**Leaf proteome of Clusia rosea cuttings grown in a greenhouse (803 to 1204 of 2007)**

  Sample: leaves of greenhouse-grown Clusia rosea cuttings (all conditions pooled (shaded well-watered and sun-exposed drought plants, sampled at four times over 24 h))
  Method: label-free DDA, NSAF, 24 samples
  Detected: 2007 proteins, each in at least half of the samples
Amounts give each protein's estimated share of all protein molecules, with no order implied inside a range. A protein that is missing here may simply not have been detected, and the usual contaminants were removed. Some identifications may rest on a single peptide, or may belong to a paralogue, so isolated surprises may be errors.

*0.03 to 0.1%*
gene_or_accession	name
Cro0.g100203.t1	V-type proton ATPase subunit B 1
Cro0.g100460.t1	30S ribosomal protein S11, chloroplastic
Cro0.g101118.t1	Small nuclear ribonucleoprotein SmD1b
Cro0.g101771.t1	RGG repeats nuclear RNA binding protein B
Cro0.g101786.t1	60S ribosomal protein L31
Cro0.g102516.t1	26S proteasome regulatory subunit 6B homolog
Cro0.g102626.t1	Elongation factor 2
Cro0.g104473.t1	Peptide methionine sulfoxide reductase A4, chloroplastic
Cro0.g105578.t1	Sucrose synthase 2
Cro0.g105997.t1	Chalcone isomerase-like protein 2
Cro0.g106714.t1	Cinnamyl alcohol dehydrogenase 1
Cro0.g108338.t1	5-methyltetrahydropteroyltriglutamate--homocysteine methyltransferase
Cro0.g109251.t1	Probable protein disulfide-isomerase A6
Cro0.g109254.t1	GTP-binding protein SAR1A
Cro0.g109722.t1	Flowering locus K homology domain
Cro0.g109907.t1	Proteasome subunit alpha type-1-B
Cro0.g110254.t1	5'-methylthioadenosine nucleosidase
Cro0.g110467.t1	Glutathione S-transferase L3
Cro0.g110622.t1	Membrane steroid-binding protein 1
Cro0.g110808.t1	Glycine-rich RNA-binding protein 3, mitochondrial
Cro0.g112010.t1	Probable plastid-lipid-associated protein 13, chloroplastic
Cro0.g11207.t1	hypothetical protein
Cro0.g112466.t1	60S ribosomal protein L26-1
Cro0.g113620.t1	ACT domain-containing protein ACR11
Cro0.g113779.t1	Succinate--CoA ligase
Cro0.g114901.t1	Probable inactive receptor kinase At2g26730
Cro0.g116319.t1	Photosystem I P700 chlorophyll a apoprotein A1
Cro0.g1177.t1	hypothetical protein
Cro0.g118513.t1	Thiosulfate/3-mercaptopyruvate sulfurtransferase 1, mitochondrial
Cro0.g119972.t1	30S ribosomal protein S17, chloroplastic
Cro0.g119973.t1	Photosystem I reaction center subunit VI, chloroplastic
Cro0.g120205.t1	HMG-Y-related protein A
Cro0.g120256.t1	rRNA 2'-O-methyltransferase fibrillarin 2
Cro0.g120883.t1	HMG-Y-related protein A
Cro0.g121000.t1	Chaperone protein ClpB3, chloroplastic
Cro0.g121436.t1	Probable bifunctional methylthioribulose-1-phosphate dehydratase/enolase-phosphatase E1
Cro0.g121806.t1	Probable nucleoredoxin 1
Cro0.g122969.t1	14-3-3-like protein D
Cro0.g123533.t1	Glycerophosphodiester phosphodiesterase GDPD6
Cro0.g124581.t1	Cytochrome b-c1 complex subunit Rieske-1, mitochondrial
Cro0.g125169.t1	26S proteasome non-ATPase regulatory subunit 11 homolog
Cro0.g125406.t1	Pyruvate decarboxylase 1
Cro0.g126230.t1	Elongation factor 1-beta 1
Cro0.g126995.t1	60S ribosomal protein L6
Cro0.g12906.t1	60S ribosomal protein L4-1
Cro0.g1329.t1	(DL)-glycerol-3-phosphatase 2
Cro0.g1388.t1	Superoxide dismutase
Cro0.g14397.t1	Urease accessory protein G
Cro0.g14594.t1	Tubulin alpha chain
Cro0.g15040.t1	ATP synthase delta chain, chloroplastic
Cro0.g15646.t1	Proteasome subunit beta type-5
Cro0.g16027.t1	hypothetical protein
Cro0.g16151.t1	Succinate dehydrogenase [ubiquinone] flavoprotein subunit 1, mitochondrial
Cro0.g16455.t1	Ras-related protein Rab7
Cro0.g17240.t1	Polygalacturonase inhibitor
Cro0.g17250.t1	Alcohol dehydrogenase class-3
Cro0.g17618.t1	Ras-related protein RABD1
Cro0.g19756.t1	Uncharacterized oxidoreductase At4g09670
Cro0.g20011.t1	Ankyrin repeat domain-containing protein 2B
Cro0.g20560.t1	Universal stress protein A-like protein
Cro0.g22106.t1	NADPH-dependent alkenal/one oxidoreductase, chloroplastic
Cro0.g22725.t1	Xylose isomerase
Cro0.g23123.t1	U2 small nuclear ribonucleoprotein A'
Cro0.g23512.t1	Translationally-controlled tumor protein homolog
Cro0.g24985.t1	Guanosine nucleotide diphosphate dissociation inhibitor 2
Cro0.g25562.t1	Outer envelope pore protein 24A, chloroplastic
Cro0.g25686.t1	hypothetical protein
Cro0.g26004.t1	GTP-binding protein SAR1A
Cro0.g26246.t1	Thylakoid lumenal 17.4 kDa protein, chloroplastic
Cro0.g2658.t1	Uncharacterized protein At5g48480
Cro0.g27457.t1	3-isopropylmalate dehydrogenase 2, chloroplastic
Cro0.g2815.t1	CASP-like protein 1D1
Cro0.g29198.t1	50S ribosomal protein L6, chloroplastic
Cro0.g29437.t1	60S ribosomal protein L35a-3
Cro0.g30710.t1	Carboxyvinyl-carboxyphosphonate phosphorylmutase, chloroplastic
Cro0.g31432.t1	Major allergen Pru ar 1
Cro0.g33769.t1	40S ribosomal protein S20-1
Cro0.g36547.t1	Fructose-1,6-bisphosphatase, chloroplastic
Cro0.g3801.t1	Benzaldehyde dehydrogenase, mitochondrial
Cro0.g38067.t1	Dihydrolipoyllysine-residue acetyltransferase component 3 of pyruvate dehydrogenase complex, mitochondrial
Cro0.g39954.t1	Selenium-binding protein 1
Cro0.g41390.t1	hypothetical protein
Cro0.g45751.t1	3-ketoacyl-CoA thiolase 2, peroxisomal
Cro0.g4672.t1	Probable linoleate 9S-lipoxygenase 5
Cro0.g47554.t1	60S ribosomal protein L28-1
Cro0.g479.t1	Reactive Intermediate Deaminase A, chloroplastic
Cro0.g484.t1	Dihydrolipoyllysine-residue succinyltransferase component of 2-oxoglutarate dehydrogenase complex 2, mitochondrial
Cro0.g4841.t1	40S ribosomal protein S7
Cro0.g48854.t1	Protein DJ-1 homolog B
Cro0.g4912.t1	50S ribosomal protein L1, chloroplastic
Cro0.g49421.t1	Chlorophyll a-b binding protein 3, chloroplastic
Cro0.g50926.t1	V-type proton ATPase subunit C
Cro0.g51736.t1	Alcohol dehydrogenase 1
Cro0.g51855.t1	Uric acid degradation bifunctional protein TTL
Cro0.g52422.t1	Multicopper oxidase LPR2
Cro0.g53775.t1	Obg-like ATPase 1
Cro0.g55729.t1	NADP-dependent malic enzyme
Cro0.g57306.t1	Adenylate kinase 4
Cro0.g60617.t1	Superoxide dismutase
Cro0.g60971.t1	20 kDa chaperonin, chloroplastic
Cro0.g61058.t1	Clavaminate synthase-like protein At3g21360
Cro0.g64092.t1	Benzaldehyde dehydrogenase, mitochondrial
Cro0.g64435.t1	Allene oxide cyclase, chloroplastic
Cro0.g6664.t1	Vicianin hydrolase
Cro0.g66663.t1	Pyruvate kinase, cytosolic isozyme
Cro0.g67616.t1	Isocitrate dehydrogenase
Cro0.g6826.t1	Desiccation protectant protein Lea14 homolog
Cro0.g69542.t1	Probable glutathione peroxidase 4
Cro0.g72165.t1	Luminal-binding protein
Cro0.g73559.t1	Germin-like protein subfamily 2 member 4
Cro0.g73562.t1	Probable plastid-lipid-associated protein 10, chloroplastic
Cro0.g74023.t1	Chlorophyll a-b binding protein 8, chloroplastic
Cro0.g74962.t1	60S ribosomal protein L34-1
Cro0.g7526.t1	Probable aldo-keto reductase 1
Cro0.g75757.t1	Major allergen Mal d 1
Cro0.g76750.t1	Cysteine synthase
Cro0.g7829.t1	Peptidyl-prolyl cis-trans isomerase CYP19-4
Cro0.g79938.t1	Uroporphyrinogen decarboxylase, chloroplastic
Cro0.g81084.t1	Proteasome subunit beta type-2-A
Cro0.g81655.t1	6-phosphogluconate dehydrogenase, decarboxylating 2
Cro0.g81815.t1	Hypersensitive-induced response protein-like protein 1
Cro0.g82853.t1	Germin-like protein 9-3
Cro0.g83212.t1	T-complex protein 1 subunit zeta 1
Cro0.g86046.t1	RGS1-HXK1-interacting protein 1
Cro0.g86870.t1	Remorin
Cro0.g92297.t1	hypothetical protein
Cro0.g92678.t1	Fumarate hydratase 1, mitochondrial
Cro0.g92890.t1	Desiccation protectant protein Lea14 homolog
Cro0.g93364.t1	Probable voltage-gated potassium channel subunit beta
Cro0.g9363.t1	Chlorophyll a-b binding protein 6A, chloroplastic
Cro0.g95970.t1	Serine carboxypeptidase-like 18
Cro0.g9790.t1	Superoxide dismutase
Cro0.g9791.t1	Tubulin alpha-5 chain

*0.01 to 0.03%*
id	protein
Cro0.g101961.t1	Fumarylacetoacetase
Cro0.g102093.t1	Alcohol dehydrogenase 2
Cro0.g102119.t1	RGG repeats nuclear RNA binding protein B
Cro0.g102321.t1	Glycine--tRNA ligase, mitochondrial 1
Cro0.g10236.t1	Single-stranded DNA-binding protein WHY1, chloroplastic
Cro0.g102390.t1	26S proteasome regulatory subunit 8 homolog A
Cro0.g102415.t1	Probable protein disulfide-isomerase A6
Cro0.g102848.t1	PsbP domain-containing protein 6, chloroplastic
Cro0.g102940.t1	Translationally-controlled tumor protein homolog
Cro0.g103143.t1	Elongation factor 1-gamma 2
Cro0.g103670.t1	Calnexin homolog
Cro0.g103696.t1	Protein CURVATURE THYLAKOID 1D, chloroplastic
Cro0.g104097.t1	Cysteine-rich repeat secretory protein 55
Cro0.g105230.t1	LL-diaminopimelate aminotransferase, chloroplastic
Cro0.g10591.t1	40S ribosomal protein S24-2
Cro0.g105984.t1	Nascent polypeptide-associated complex subunit alpha-like protein
Cro0.g106122.t1	Serine carboxypeptidase-like 20
Cro0.g106440.t1	hypothetical protein
Cro0.g106496.t1	hypothetical protein
Cro0.g106531.t1	Elongation factor 1-gamma 2
Cro0.g106721.t1	D-3-phosphoglycerate dehydrogenase 1, chloroplastic
Cro0.g106779.t1	Ras-related protein RABH1e
Cro0.g107990.t1	Galactokinase
Cro0.g108630.t1	Pyruvate kinase, cytosolic isozyme
Cro0.g108663.t1	Serine/threonine-protein kinase SRK2A
Cro0.g109115.t1	Tropinone reductase homolog At5g06060
Cro0.g109372.t1	MD-2-related lipid-recognition protein ROSY1
Cro0.g109508.t1	T-complex protein 1 subunit alpha
Cro0.g109908.t1	Ornithine carbamoyltransferase, chloroplastic
Cro0.g109909.t1	50S ribosomal protein L31, chloroplastic
Cro0.g109969.t1	26S proteasome non-ATPase regulatory subunit 11 homolog
Cro0.g110180.t1	Protein PROTON GRADIENT REGULATION 5, chloroplastic
Cro0.g110197.t1	Proteasome subunit alpha type-4
Cro0.g110229.t1	hypothetical protein
Cro0.g11056.t1	Stress-response A/B barrel domain-containing protein UP3
Cro0.g110760.t1	Tetraspanin-8
Cro0.g110803.t1	hypothetical protein
Cro0.g111416.t1	21 kDa protein
Cro0.g11146.t1	RNA-binding protein CP33, chloroplastic
Cro0.g111930.t1	Aquaporin PIP2-7
Cro0.g112726.t1	Nitrogen regulatory protein P-II homolog
Cro0.g113038.t1	60S ribosomal protein L10a-2
Cro0.g113072.t1	Short-chain dehydrogenase TIC 32, chloroplastic
Cro0.g113076.t1	hypothetical protein
Cro0.g113132.t1	Beta-hexosaminidase 3
Cro0.g113842.t1	Probable nucleoredoxin 1
Cro0.g113993.t1	Eugenol synthase 2
Cro0.g114318.t1	Uridine 5'-monophosphate synthase
Cro0.g114392.t1	Isocitrate dehydrogenase
Cro0.g11449.t1	Eukaryotic translation initiation factor 5A
Cro0.g114638.t1	Ras-related protein RABA2b
Cro0.g114968.t1	30S ribosomal protein S5, chloroplastic
Cro0.g115828.t1	Protein RETICULATA-RELATED 4, chloroplastic
Cro0.g115941.t1	26S proteasome non-ATPase regulatory subunit 11 homolog
Cro0.g116421.t1	Universal stress protein A-like protein
Cro0.g116515.t1	Bifunctional aspartate aminotransferase and glutamate/aspartate-prephenate aminotransferase
Cro0.g116551.t1	5-methyltetrahydropteroyltriglutamate--homocysteine methyltransferase
Cro0.g117127.t1	hypothetical protein
Cro0.g117130.t1	hypothetical protein
Cro0.g117210.t1	Alpha-xylosidase 1
Cro0.g117350.t1	Serpin-ZX
Cro0.g117515.t1	Membrane-associated 30 kDa protein, chloroplastic
Cro0.g118045.t1	Monooxygenase 3
Cro0.g118105.t1	Small heat shock protein, chloroplastic
Cro0.g118935.t1	Enoyl-[acyl-carrier-protein] reductase
Cro0.g119055.t1	GDSL esterase/lipase At5g14450
Cro0.g119542.t1	UDP-glucose 4-epimerase GEPI48
Cro0.g119572.t1	Aminopeptidase M1
Cro0.g119840.t1	Amidase 1
Cro0.g120124.t1	Flowering locus K homology domain
Cro0.g120258.t1	Probable NADH dehydrogenase [ubiquinone] 1 alpha subcomplex subunit 5, mitochondrial
Cro0.g121007.t1	Alpha-1,4 glucan phosphorylase L isozyme, chloroplastic/amyloplastic
Cro0.g123480.t1	Uncharacterized protein At2g34160
Cro0.g12354.t3	High mobility group B protein 1
Cro0.g123593.t1	hypothetical protein
Cro0.g12363.t1	Probable pyridoxal 5'-phosphate synthase subunit PDX1
Cro0.g123950.t1	hypothetical protein
Cro0.g124188.t1	hypothetical protein
Cro0.g124215.t1	Membrane steroid-binding protein 2
Cro0.g124252.t1	T-complex protein 1 subunit alpha
Cro0.g124388.t1	Calvin cycle protein CP12-2, chloroplastic
Cro0.g12577.t1	Fruit protein pKIWI502
Cro0.g126721.t1	UDP-glucose 4-epimerase GEPI48
Cro0.g127136.t1	Transmembrane emp24 domain-containing protein p24beta2
Cro0.g127197.t1	GrpE protein homolog 2, mitochondrial
Cro0.g127384.t1	Alpha-xylosidase 1
Cro0.g13023.t1	Heterogeneous nuclear ribonucleoprotein 1
Cro0.g14434.t1	Phospholipase D alpha 1
Cro0.g1472.t1	Nascent polypeptide-associated complex subunit alpha-like protein 2
Cro0.g15548.t1	3-oxoacyl-[acyl-carrier-protein] reductase 1, chloroplastic
Cro0.g1625.t1	50S ribosomal protein L4, chloroplastic
Cro0.g16565.t1	NAD(P)H-quinone oxidoreductase subunit H, chloroplastic
Cro0.g1665.t1	hypothetical protein
Cro0.g17526.t1	Temperature-induced lipocalin-1
Cro0.g17674.t1	Peptidyl-prolyl cis-trans isomerase CYP37, chloroplastic
Cro0.g17946.t1	5-methyltetrahydropteroyltriglutamate--homocysteine methyltransferase
Cro0.g18827.t1	50S ribosomal protein L10, chloroplastic
Cro0.g19233.t1	Heparanase-like protein 3
Cro0.g1927.t1	Profilin-2
Cro0.g1928.t1	UPF0678 fatty acid-binding protein-like protein At1g79260
Cro0.g19954.t1	50S ribosomal protein L1, chloroplastic
Cro0.g20525.t1	Triosephosphate isomerase, cytosolic
Cro0.g20566.t1	Glutathione S-transferase U7
Cro0.g21104.t1	hypothetical protein
Cro0.g21877.t1	Ribokinase
Cro0.g22580.t1	Aquaporin PIP2-7
Cro0.g22894.t1	Acyl carrier protein 1, chloroplastic
Cro0.g2302.t1	Protein TOC75-3, chloroplastic
Cro0.g23250.t1	Alternative NAD(P)H-ubiquinone oxidoreductase C1, chloroplastic/mitochondrial
Cro0.g23587.t1	Translocase of chloroplast 33, chloroplastic
Cro0.g23744.t1	Putative vesicle-associated membrane protein 726
Cro0.g23864.t1	Elongation factor 2
Cro0.g24658.t1	22.0 kDa heat shock protein
Cro0.g2498.t1	60S ribosomal protein L23a
Cro0.g24996.t1	UDP-glycosyltransferase 74F2
Cro0.g25436.t1	60S ribosomal protein L8
Cro0.g25498.t2	Acylamino-acid-releasing enzyme
Cro0.g25503.t1	Serpin-ZX
Cro0.g2556.t1	GDSL esterase/lipase At5g14450
Cro0.g26316.t1	hypothetical protein
Cro0.g26395.t1	Histone deacetylase HDT1
Cro0.g26621.t1	Beta-glucosidase 44
Cro0.g26763.t1	Abscisic stress-ripening protein 2
Cro0.g27022.t1	Glycerophosphodiester phosphodiesterase GDPD6
Cro0.g27198.t1	Pyruvate kinase, cytosolic isozyme
Cro0.g28885.t1	HMG-Y-related protein A
Cro0.g29131.t1	Probable fructokinase-6, chloroplastic
Cro0.g29308.t1	Uncharacterized oxidoreductase At1g06690, chloroplastic
Cro0.g30424.t1	Arginase 1, mitochondrial
Cro0.g31065.t1	Cyclase-like protein 2
Cro0.g31237.t1	Chaperone protein ClpB3, chloroplastic
Cro0.g32432.t1	Non-specific lipid-transfer protein
Cro0.g33658.t1	Glycerophosphodiester phosphodiesterase GDPDL4
Cro0.g33738.t1	Phosphoglucomutase, chloroplastic
Cro0.g33768.t1	40S ribosomal protein S13
Cro0.g33926.t1	N-carbamoylputrescine amidase
Cro0.g35123.t1	ERBB-3 BINDING PROTEIN 1
Cro0.g35375.t1	HMG-Y-related protein A
Cro0.g3616.t1	Reticulon-like protein B5
Cro0.g36930.t1	D-3-phosphoglycerate dehydrogenase 1, chloroplastic
Cro0.g37534.t1	Beta-hexosaminidase 3
Cro0.g38460.t1	26S proteasome non-ATPase regulatory subunit 12 homolog A
Cro0.g38653.t1	Protein COFACTOR ASSEMBLY OF COMPLEX C SUBUNIT B CCB1, chloroplastic
Cro0.g387.t1	30S ribosomal protein S17, chloroplastic
Cro0.g38772.t1	Aquaporin TIP1-1
Cro0.g39392.t1	hypothetical protein
Cro0.g39461.t1	Benzaldehyde dehydrogenase, mitochondrial
Cro0.g39462.t1	Benzaldehyde dehydrogenase, mitochondrial
Cro0.g39961.t1	Serine hydroxymethyltransferase 4
Cro0.g4025.t1	Probable protein disulfide-isomerase A6
Cro0.g40685.t1	Glutathione reductase, chloroplastic
Cro0.g41043.t1	Berberine bridge enzyme-like 21
Cro0.g41187.t1	Elongation factor G-1, chloroplastic
Cro0.g4156.t1	Peroxiredoxin-2E, chloroplastic
Cro0.g43178.t1	Thiosulfate/3-mercaptopyruvate sulfurtransferase 1, mitochondrial
Cro0.g44361.t2	Acylamino-acid-releasing enzyme
Cro0.g44367.t1	Serpin-ZX
Cro0.g44681.t1	T-complex protein 1 subunit alpha
Cro0.g45706.t1	RGG repeats nuclear RNA binding protein B
Cro0.g45714.t1	hypothetical protein
Cro0.g47321.t1	Phosphoglucomutase, chloroplastic
Cro0.g47543.t1	Mitochondrial-processing peptidase subunit alpha
Cro0.g47607.t1	Red chlorophyll catabolite reductase, chloroplastic
Cro0.g47879.t1	Mitochondrial outer membrane protein porin 2
Cro0.g48109.t1	Aquaporin TIP1-1
Cro0.g48495.t1	Phospholipid hydroperoxide glutathione peroxidase 1, chloroplastic
Cro0.g4907.t1	Serine carboxypeptidase-like 40
Cro0.g49454.t1	Probable inactive receptor kinase At2g26730
Cro0.g50111.t1	CDGSH iron-sulfur domain-containing protein NEET
Cro0.g50557.t1	Soluble inorganic pyrophosphatase 6, chloroplastic
Cro0.g50874.t1	Ras-related protein RABA5a
Cro0.g51271.t1	Succinate dehydrogenase subunit 6, mitochondrial
Cro0.g51423.t1	Ribose-phosphate pyrophosphokinase 4
Cro0.g51985.t1	Ribulose-5-phosphate-3-epimerase, chloroplastic
Cro0.g52541.t1	Aspartic proteinase A1
Cro0.g53375.t1	Succinate dehydrogenase subunit 6, mitochondrial
Cro0.g53653.t1	Polyphenol oxidase, chloroplastic
Cro0.g53654.t1	Polyphenol oxidase, chloroplastic
Cro0.g53749.t1	Serine carboxypeptidase-like 27
Cro0.g54309.t1	NADPH-dependent alkenal/one oxidoreductase, chloroplastic
Cro0.g54529.t1	Chaperone protein ClpB4, mitochondrial
Cro0.g54530.t1	Chaperone protein ClpB3, mitochondrial
Cro0.g54536.t1	Glycine dehydrogenase (decarboxylating), mitochondrial
Cro0.g55043.t1	Translocase of chloroplast 33, chloroplastic
Cro0.g55559.t1	Protoporphyrinogen oxidase 1, chloroplastic
Cro0.g55701.t1	hypothetical protein
Cro0.g5589.t1	Ubiquinol oxidase, mitochondrial
Cro0.g55991.t1	Translation initiation factor IF3-2, chloroplastic
Cro0.g56072.t1	Signal recognition particle 54 kDa protein, chloroplastic
Cro0.g57669.t1	Uric acid degradation bifunctional protein TTL
Cro0.g58442.t1	Protein RETICULATA-RELATED 4, chloroplastic
Cro0.g58476.t1	Transcription factor Pur-alpha 1
Cro0.g59204.t1	Cysteine-rich repeat secretory protein 55
Cro0.g5951.t1	NADH-cytochrome b5 reductase-like protein
Cro0.g59559.t1	Phospholipase D alpha 1
Cro0.g60051.t1	Putative vesicle-associated membrane protein 726
Cro0.g60464.t1	Synaptotagmin-2
Cro0.g60747.t1	Protein TOC75-3, chloroplastic
Cro0.g60816.t1	Thioredoxin M-type, chloroplastic
Cro0.g60840.t1	Elongation factor G-2, chloroplastic
Cro0.g613.t1	ATP-citrate synthase beta chain protein 1
Cro0.g63068.t1	LL-diaminopimelate aminotransferase, chloroplastic
Cro0.g6362.t1	Sorbitol dehydrogenase
Cro0.g64013.t1	Glutathione S-transferase L3
Cro0.g65031.t1	hypothetical protein
Cro0.g651.t1	Translationally-controlled tumor protein homolog
Cro0.g65286.t1	Pectin acetylesterase 11
Cro0.g65487.t1	hypothetical protein
Cro0.g65620.t1	40S ribosomal protein S6
Cro0.g65925.t1	Serine carboxypeptidase-like 42
Cro0.g66904.t1	RGG repeats nuclear RNA binding protein B
Cro0.g67474.t1	Germin-like protein subfamily 2 member 4
Cro0.g68219.t1	Probable glutathione peroxidase 8
Cro0.g69459.t1	NADH dehydrogenase [ubiquinone] flavoprotein 2, mitochondrial
Cro0.g69513.t1	Ribosome-recycling factor, chloroplastic
Cro0.g70260.t1	Mannosylglycoprotein endo-beta-mannosidase
Cro0.g70634.t1	Triosephosphate isomerase, cytosolic
Cro0.g71030.t1	Major allergen Mal d 1
Cro0.g71355.t1	V-type proton ATPase catalytic subunit A
Cro0.g7184.t1	NADH dehydrogenase [ubiquinone] 1 beta subcomplex subunit 9
Cro0.g72472.t1	High mobility group B protein 2
Cro0.g73415.t1	CSC1-like protein ERD4
Cro0.g7362.t1	Glyoxylate/hydroxypyruvate/pyruvate reductase 2KGR
Cro0.g7429.t1	33 kDa ribonucleoprotein, chloroplastic
Cro0.g74590.t1	Elongation factor 1-gamma 2
Cro0.g74682.t1	Serine--glyoxylate aminotransferase
Cro0.g7502.t1	Probable inactive receptor kinase At2g26730
Cro0.g75454.t1	Protein HIGH CHLOROPHYLL FLUORESCENCE PHENOTYPE 244, chloroplastic
Cro0.g75489.t1	Probable 26S proteasome non-ATPase regulatory subunit 3
Cro0.g76623.t1	26S proteasome non-ATPase regulatory subunit 6 homolog
Cro0.g77399.t1	Proteasome subunit beta type-3-A
Cro0.g77457.t1	26S proteasome regulatory subunit 8 homolog A
Cro0.g77900.t1	Probable aldehyde dehydrogenase
Cro0.g78256.t1	THO complex subunit 4A
Cro0.g78486.t1	MD-2-related lipid-recognition protein ROSY1
Cro0.g79606.t1	Ferredoxin-thioredoxin reductase, variable chain
Cro0.g82350.t1	Peptidyl-prolyl cis-trans isomerase FKBP62
Cro0.g83401.t1	Probable aquaporin PIP1-2
Cro0.g83499.t1	Adenylate kinase 4
Cro0.g85213.t1	DNA damage-repair/toleration protein DRT102
Cro0.g860.t1	Serine/threonine-protein phosphatase 2A 65 kDa regulatory subunit A beta isoform
Cro0.g86215.t1	Ras-related protein Rab11D
Cro0.g86281.t1	V-type proton ATPase catalytic subunit A
Cro0.g8640.t1	NADH dehydrogenase [ubiquinone] iron-sulfur protein 8-B, mitochondrial
Cro0.g86630.t1	Aminopeptidase M1
Cro0.g87047.t1	hypothetical protein
Cro0.g87144.t1	CSC1-like protein ERD4
Cro0.g87763.t1	D-glycerate 3-kinase, chloroplastic
Cro0.g88817.t1	ATP-citrate synthase beta chain protein 1
Cro0.g89053.t1	PsbP domain-containing protein 4, chloroplastic
Cro0.g89156.t1	Violaxanthin de-epoxidase, chloroplastic
Cro0.g89334.t1	NADH dehydrogenase [ubiquinone] iron-sulfur protein 7, mitochondrial
Cro0.g8992.t1	Xylose isomerase
Cro0.g91005.t1	Ras-related protein RABE1c
Cro0.g91013.t1	Actin-depolymerizing factor 2
Cro0.g91629.t1	Major strawberry allergen Fra a 1.04
Cro0.g92293.t1	Soluble inorganic pyrophosphatase 6, chloroplastic
Cro0.g93137.t1	Heterodimeric geranylgeranyl pyrophosphate synthase small subunit, chloroplastic
Cro0.g94117.t1	Glycine--tRNA ligase, mitochondrial 1
Cro0.g9506.t1	hypothetical protein
Cro0.g95698.t1	Thioredoxin M4, chloroplastic
Cro0.g97526.t1	ATP synthase subunit beta, chloroplastic
Cro0.g9784.t1	hypothetical protein
Cro0.g98117.t1	Glycine dehydrogenase (decarboxylating), mitochondrial
Cro0.g98846.t1	Probable aldehyde dehydrogenase
Cro0.g9924.t1	Glycine--tRNA ligase, mitochondrial 1
Cro0.g99310.t1	50S ribosomal protein L3, chloroplastic
Cro0.g99531.t1	Pyruvate dehydrogenase E1 component subunit alpha, mitochondrial
Cro0.g99724.t1	Uncharacterized aarF domain-containing protein kinase At5g05200, chloroplastic